**Plasma lipids of Costa Rican men without metabolic syndrome (positive-mode lipidomics)**

Plasma was collected from non-smoking adult men without metabolic syndrome. They were controls in a population-based case-control study of myocardial infarction in Costa Rica that relates dietary patterns to blood lipids and metabolites. Lipids were profiled by reversed-phase LC-MS in positive ion mode, which favours triglycerides, sphingomyelins, choline phospholipids and cholesteryl esters.

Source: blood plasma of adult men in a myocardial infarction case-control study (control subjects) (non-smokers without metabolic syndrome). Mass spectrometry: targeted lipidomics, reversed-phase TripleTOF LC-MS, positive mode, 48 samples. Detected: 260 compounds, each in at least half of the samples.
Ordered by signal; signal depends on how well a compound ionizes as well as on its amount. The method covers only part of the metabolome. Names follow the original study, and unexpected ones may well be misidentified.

| rank | compound |
| --- | --- |
| 1 | PC 36:2 |
| 2 | TG 52:3 |
| 3 | TG 52:2 |
| 4 | LPC 16:0 |
| 5 | TG 52:4 |
| 6 | SM 34:1 |
| 7 | TG 50:2 |
| 8 | TG 50:3 |
| 9 | LPC 18:0 |
| 10 | TG 50:1 |
| 11 | LPC 18:2 |
| 12 | LPC 18:1 |
| 13 | TG 54:4 |
| 14 | SM 42:2 |
| 15 | CE 18:2 |
| 16 | TG 48:2 |
| 17 | TG 52:5 |
| 18 | TG 54:5 |
| 19 | TG 52:1 |
| 20 | TG 48:1 |
| 21 | SM 36:1 |
| 22 | SM 42:1 |
| 23 | TG 54:3 |
| 24 | SM 40:2 |
| 25 | TG 50:4 |
| 26 | SM 34:2 |
| 27 | SM 40:1 |
| 28 | TG 54:2 |
| 29 | TG 54:6 |
| 30 | SM 35:1 |
| 31 | TG 48:3 |
| 32 | SM 41:1 |
| 33 | Cer 18:1;O2/24:0 |
| 34 | SM 32:1 |
| 35 | SM 36:2 |
| 36 | SM 38:1 |
| 37 | TG 46:1 |
| 38 | TG 46:2 |
| 39 | SM 33:1 |
| 40 | SM 41:2 |
| 41 | TG 52:6 |
| 42 | TG 56:7 |
| 43 | TG 54:7 |
| 44 | TG 51:2 |
| 45 | LPC 20:4 |
| 46 | TG 50:5 |
| 47 | TG 56:6 |
| 48 | CE 20:4 |
| 49 | CE 18:1 |
| 50 | SM 34:0 |
| 51 | SM 38:2 |
| 52 | TG 44:1 |
| 53 | TG 51:3 |
| 54 | TG 56:8 |
| 55 | PE P-38:4 |
| 56 | TG 56:5 |
| 57 | DG 36:2 |
| 58 | TG 50:0 |
| 59 | PC 40:4 |
| 60 | TG 48:0 |
| 61 | SM 39:1 |
| 62 | TG 53:3 |
| 63 | Cer 42:2;O2 |
| 64 | DG 36:3 |
| 65 | TG 46:3 |
| 66 | TG 54:1 |
| 67 | LPC P-18:0 |
| 68 | PE 38:4 |
| 69 | PE 36:2 |
| 70 | TG 44:2 |
| 71 | TG 46:0 |
| 72 | TG 51:1 |
| 73 | TG 49:2 |
| 74 | DG 34:2 |
| 75 | CE 18:3 |
| 76 | LPC 20:3 |
| 77 | SM 42:4 |
| 78 | LPC 16:1 |
| 79 | CE 20:3 |
| 80 | TG 52:0 |
| 81 | PE P-36:4 |
| 82 | TG 49:1 |
| 83 | PE P-38:5 |
| 84 | CE 22:6 |
| 85 | PE 36:3 |
| 86 | TG 53:2 |
| 87 | LPC 22:6 |
| 88 | PC 38:8 |
| 89 | TG 51:4 |
| 90 | PE P-38:6 |
| 91 | SM 36:0 |
| 92 | DG 36:4 |
| 93 | TG 53:4 |
| 94 | TG 56:4 |
| 95 | PE P-36:2 |
| 96 | TG 54:8 |
| 97 | PE 34:2 |
| 98 | PC 38:7 |
| 99 | TG 49:3 |
| 100 | SM 43:1 |
| 101 | TG 56:3 |
| 102 | PE 38:5 |
| 103 | SM 43:2 |
| 104 | TG 42:1 |
| 105 | TG 52:7 |
| 106 | TG 56:9 |
| 107 | SM 37:1 |
| 108 | PC 36:4 |
| 109 | PE 36:4 |
| 110 | PE P-40:6 |
| 111 | TG 58:8 |
| 112 | TG 42:0 |
| 113 | SM 38:0 |
| 114 | PC 35:4 |
| 115 | PE 38:6 |
| 116 | TG 58:7 |
| 117 | TG 58:9 |
| 118 | TG 53:5 |
| 119 | TG 56:2 |
| 120 | PE 40:6 |
| 121 | LPE 20:4 |
| 122 | PS 34:0 |
| 123 | SM 39:2 |
| 124 | LPE 18:2 |
| 125 | SM 35:0 |
| 126 | PC 38:6 |
| 127 | TG 40:1 |
| 128 | DG 36:1 |
| 129 | PE P-34:2 |
| 130 | LPE 18:0 |
| 131 | PE P-40:5 |
| 132 | PC 40:9 |
| 133 | PE P-38:3 |
| 134 | TG 42:2 |
| 135 | TG 51:5 |
| 136 | PC 36:6 |
| 137 | LPC 15:0 |
| 138 | TG 58:10 |
| 139 | TG 53:1 |
| 140 | LPC 14:0 |
| 141 | CE 20:5 |
| 142 | DG 34:3 |
| 143 | PC 34:3 |
| 144 | PE 34:1 |
| 145 | SM 32:2 |
| 146 | DG 32:1 |
| 147 | LPC 22:5 |
| 148 | TG 58:6 |
| 149 | LPE 22:6 |
| 150 | LPC 18:3 |
| 151 | TG 49:4 |
| 152 | TG 40:0 |
| 153 | LPE 18:1 |
| 154 | PE 36:1 |
| 155 | LPE 16:0 |
| 156 | PC 34:4 |
| 157 | TG 56:1 |
| 158 | SM 35:2 |
| 159 | PC 39:4 |
| 160 | SM 32:0 |
| 161 | TG 53:6 |
| 162 | SM 37:2 |
| 163 | TG 58:2 |
| 164 | DG 38:5 |
| 165 | PC 32:2 |
| 166 | PC 37:6 |
| 167 | LPC 20:2 |
| 168 | PC 36:3 |
| 169 | TG 54:0 |
| 170 | PC 34:5 |
| 171 | TG 49:0 |
| 172 | DG 32:0 |
| 173 | LPC 19:0 |
| 174 | SM 44:2 |
| 175 | CE 20:2 |
| 176 | TG 55:6 |
| 177 | PC 32:1 |
| 178 | SM 31:1 |
| 179 | CE 22:5 |
| 180 | CE 16:1 |
| 181 | DG 38:6 |
| 182 | SM 39:0 |
| 183 | SM 39:4 |
| 184 | SM 30:1 |
| 185 | PE P-34:1 |
| 186 | DG 34:0 |
| 187 | DG 32:2 |
| 188 | SM 40:4 |
| 189 | LPC 20:1 |
| 190 | TG 58:3 |
| 191 | CE 18:0 |
| 192 | PC 30:0 |
| 193 | TG 58:5 |
| 194 | TG 53:7 |
| 195 | LPC 20:0 |
| 196 | Cer 34:1;O2 |
| 197 | PC 37:1 |
| 198 | CE 16:0 |
| 199 | DG 36:5 |
| 200 | PE P-40:4 |
| 201 | TG 56:10 |
| 202 | PC 42:10 |
| 203 | TG 58:11 |
| 204 | LPC 17:1 |
| 205 | SM 44:1 |
| 206 | SM 37:0 |
| 207 | PC 33:2 |
| 208 | PC 35:5 |
| 209 | TG 55:3 |
| 210 | PC 39:3 |
| 211 | PC 32:0 |
| 212 | DG 36:0 |
| 213 | DG 38:3 |
| 214 | DG 38:4 |
| 215 | PE P-36:1 |
| 216 | LPC 22:4 |
| 217 | SM 33:2 |
| 218 | TG 60:11 |
| 219 | TG 58:1 |
| 220 | TG 58:4 |
| 221 | PC 32:3 |
| 222 | PC 33:3 |
| 223 | PC 36:7 |
| 224 | LPC 24:0 |
| 225 | TG 53:0 |
| 226 | PC 42:7 |
| 227 | DG 30:0 |
| 228 | TG 60:12 |
| 229 | DG 38:2 |
| 230 | PE P-38:2 |
| 231 | CE 22:4 |
| 232 | TG 55:2 |
| 233 | DG 40:7 |
| 234 | TG 57:2 |
| 235 | PE P-36:5 |
| 236 | PC 40:10 |
| 237 | TG 55:1 |
| 238 | DG 35:1 |
| 239 | Cer 36:1;O2 |
| 240 | DG 33:2 |
| 241 | PE 36:5 |
| 242 | DG 40:6 |
| 243 | DG 33:1 |
| 244 | DG 30:1 |
| 245 | PE P-42:6 |
| 246 | LPC 22:0 |
| 247 | DG 35:2 |
| 248 | MG 18:2 |
| 249 | SM 38:4 |
| 250 | CE 20:1 |
| 251 | PC 32:4 |
| 252 | DG 40:8 |
| 253 | TG 57:1 |
| 254 | DG 40:5 |
| 255 | LPC 24:1 |
| 256 | MG 18:1 |
| 257 | TG 56:0 |
| 258 | TG 57:3 |
| 259 | TG 60:1 |
| 260 | TG 62:14 |

PC 36:2 gives the strongest single signal. Otherwise triglycerides, sphingomyelins and lysophosphatidylcholines dominate, as expected for lipoprotein-rich plasma, with TG 52:3 and TG 52:2 among the strongest. Ionization efficiency differs greatly between lipid classes, so ranks across classes, for example cholesteryl esters against triglycerides, do not reflect relative amounts.